== PC 16:1_18:3 ==

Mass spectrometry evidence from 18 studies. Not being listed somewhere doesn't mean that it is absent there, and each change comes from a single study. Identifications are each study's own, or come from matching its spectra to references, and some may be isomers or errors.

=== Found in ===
- liver (Mus musculus)	3 studies
- blood serum (Homo sapiens)	2 studies
- blood plasma (Mus musculus)	2 studies
- aerial parts (Arabidopsis thaliana)	1 study
- shoot (Arabidopsis thaliana)	1 study
- 1771 cells (Canis lupus familiaris)	1 study
- 17CM98 cells (Canis lupus familiaris)	1 study
- Abram cells (Canis lupus familiaris)	1 study
- Angus cells (Canis lupus familiaris)	1 study
- Bliley cells (Canis lupus familiaris)	1 study
- C2 cells (Canis lupus familiaris)	1 study
- CML10C2 cells (Canis lupus familiaris)	1 study
- CML6M cells (Canis lupus familiaris)	1 study
- CMT12 cells (Canis lupus familiaris)	1 study
- CMT27 cells (Canis lupus familiaris)	1 study
- CTAC cells (Canis lupus familiaris)	1 study
- Cindy-HSA cells (Canis lupus familiaris)	1 study
- D17 cells (Canis lupus familiaris)	1 study
- DH82 cells (Canis lupus familiaris)	1 study
- Den-HSA cells (Canis lupus familiaris)	1 study
- Gracie cells (Canis lupus familiaris)	1 study
- HMPOS cells (Canis lupus familiaris)	1 study
- Jones cells (Canis lupus familiaris)	1 study
- Kinsey cells (Canis lupus familiaris)	1 study
- McKinley cells (Canis lupus familiaris)	1 study
- Moresco cells (Canis lupus familiaris)	1 study
- Nike cells (Canis lupus familiaris)	1 study
- OS24 cells (Canis lupus familiaris)	1 study
- OSA8 cells (Canis lupus familiaris)	1 study
- PARKS cells (Canis lupus familiaris)	1 study
- SB cells (Canis lupus familiaris)	1 study
- STSA-1 cells (Canis lupus familiaris)	1 study
- Tyler1 cells (Canis lupus familiaris)	1 study
- Tyler2 cells (Canis lupus familiaris)	1 study
- Yamane cells (Canis lupus familiaris)	1 study
- skeletal muscle (Danio rerio)	1 study
- fruit (Fragaria x ananassa)	1 study
- HEK293 cells (Homo sapiens)	1 study
- dried blood spots (Homo sapiens)	1 study
- blood plasma (Homo sapiens)	1 study
- tongue (Homo sapiens)	1 study
- dedifferentiated liposarcoma cells (Homo sapiens)	1 study
- MIA PaCa-2 cells (Homo sapiens)	1 study
- brown adipose tissue (Mus musculus)	1 study
- ear skin (Mus musculus)	1 study
- heart (Mus musculus)	1 study
- liver tumor (Mus musculus)	1 study
- leaf (Ocimum basilicum)	1 study
- aerial parts (Oryza sativa)	1 study
- fruit (Solanum lycopersicum)	1 study
- aerial parts (Solanum melongena)	1 study

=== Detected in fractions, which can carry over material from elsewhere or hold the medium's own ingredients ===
- skeletal muscle, mitochondria (Mus musculus)	1 study

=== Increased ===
- ethanol binge (5 g/kg, 9 h) vs saline, fat-1 mice on a high-fat diet, in liver of female fat-1 transgenic mice fed a high-fat diet: 1.8x (n=7)